dhaK – PEP-dependent dihydroxyacetone kinase, dihydroxyacetone-binding subunit DhaK, Escherichia coli [P76015]

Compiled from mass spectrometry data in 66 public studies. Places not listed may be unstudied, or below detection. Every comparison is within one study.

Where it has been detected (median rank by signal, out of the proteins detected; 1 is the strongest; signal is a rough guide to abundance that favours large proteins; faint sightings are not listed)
cultured cells (Escherichia coli with Escherichia virus T7): #640 of 2700 (1 study)
cultured cells (Escherichia coli with Piromyces finnis): #490 of 1600 (1 study)
cultured cells: #630 of 1700 (59 studies, middle half 450 to 870)
cultured cells (Escherichia coli with Escherichia phage hildybeyeler): #760 of 2400 (1 study)
adhered cells: #510 of 1000 (1 study)
biofilm: #730 of 2100 (2 studies, 440 to 1000)
cultured cells (Escherichia coli with Eggerthella lenta): #760 of 1300 (1 study)

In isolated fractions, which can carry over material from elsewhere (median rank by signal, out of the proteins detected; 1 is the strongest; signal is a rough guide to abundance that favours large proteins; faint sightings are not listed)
cultured cells, inclusion bodies: #55 of 1100 (1 study)

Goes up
human serum vs RPMI medium, 2 h, in Escherichia coli clinical strain B36 cells: 1.9× (n=6)
human serum vs RPMI medium, 2 h, in Escherichia coli clinical strain MS14387 cells: 1.7× (n=6)
early stationary phase vs exponential phase, in Escherichia coli K-12 DH5α cells grown in M9LB medium: 1.7× (n=3)
0.45 mM glyphosate from start (chronic) vs vehicle control, in Escherichia coli K-12 MG1655 cultures in minimal medium: 2× (n=3)
0.95 mM glyphosate from start (chronic) vs vehicle control, in Escherichia coli K-12 MG1655 cultures in minimal medium: 2.1× (n=3)

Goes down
aerobic vs anaerobic growth, wild type, in Escherichia coli K-12 MG1655 cells grown in MOPS glucose minimal medium: 2.6× (n=3)
90 min outgrowth vs stationary phase (0 min), in Escherichia coli K-12 cells growing in LB: 5.1× (n=2)
nitroxoline-resistant mutant M7 vs wild type, in Escherichia coli ATCC 25922 grown to early stationary phase in Mueller-Hinton broth: 1.9× (n=4)
nitroxoline-resistant mutant M10 vs wild type, in Escherichia coli ATCC 25922 grown to early stationary phase in Mueller-Hinton broth: 3× (n=4)
corramycin (0.125x MIC) vs DMSO, in Escherichia coli ATCC 25922 cells grown in LB to early stationary phase: 2.3× (n=4)
evolved K4Me2 vs K4e parental strain, during mevalonate production, in engineered formatotrophic Escherichia coli K4 strains carrying the mevalonate pathway plasmid: 2.2× (n=4)